**Q59ES3 (Amino acid transporter), Homo sapiens**

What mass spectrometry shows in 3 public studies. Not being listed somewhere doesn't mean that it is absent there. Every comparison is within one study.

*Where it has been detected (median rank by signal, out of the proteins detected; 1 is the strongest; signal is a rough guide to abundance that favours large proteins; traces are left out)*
  hTERT-BJ-5ta fibroblasts; #480 of 2300 (1 study)
  KCNR cells; #1800 of 8700 (1 study)
  MAST109 cells; #3100 of 8700 (1 study)
  Mast97 cells; #3800 of 8700 (1 study)

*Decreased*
  human HT-29 colorectal adenocarcinoma cells; 25 µM mitragynine (24 h) vs DMSO vehicle: 1.6× (n=5)